## LOC685596 (Cytochrome b-c1 complex subunit 7), Rattus norvegicus

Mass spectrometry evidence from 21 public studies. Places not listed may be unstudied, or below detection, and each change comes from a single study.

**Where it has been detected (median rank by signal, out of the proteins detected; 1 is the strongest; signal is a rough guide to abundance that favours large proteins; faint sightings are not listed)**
* heart left ventricle  #82 of 1800 (2 studies, 76 to 87)
* spinal dorsal horn  #87 of 1700 (1 study)
* frontal cortex  #240 of 6700 (1 study)
* neocortex  #260 of 3300 (1 study)
* hippocampus  #340 of 4800 (3 studies, 130 to 400)
* cortical neurons  #430 of 4700 (1 study)
* primary hepatocytes  #300 of 2200 (1 study)
* medial amygdala  #670 of 4500 (1 study)
* cultured neuronal cells  #1000 of 6300 (1 study)
* oligodendrocyte precursor cells  #790 of 3400 (1 study)
* cardiac fibroblasts  #880 of 2800 (1 study)
* ovary  #920 of 2400 (1 study)
* ependymal cells  #720 of 1100 (1 study)
* R28 cells  #1400 of 4200 (1 study)
* RCS cells  #1400 of 3400 (1 study)
* INS-1 cells  #3400 of 5000 (1 study)

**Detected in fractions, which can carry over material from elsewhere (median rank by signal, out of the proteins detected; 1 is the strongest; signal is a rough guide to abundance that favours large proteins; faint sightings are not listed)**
* frontal cortex, synaptosomes  #140 of 6700 (1 study)
* hippocampus, synaptoneurosomes  #220 of 3800 (1 study)
* striatum, membranes  #240 of 2400 (1 study)

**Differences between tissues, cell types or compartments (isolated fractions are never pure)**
* cardiac fibroblasts vs cardiomyocytes — Rattus norvegicus — 2.6x lower (n=3)
* defect callus with scaffold vs contralateral bone, diabetic rats, 21 days — femoral bone tissue of rats — 1.8x higher (n=4)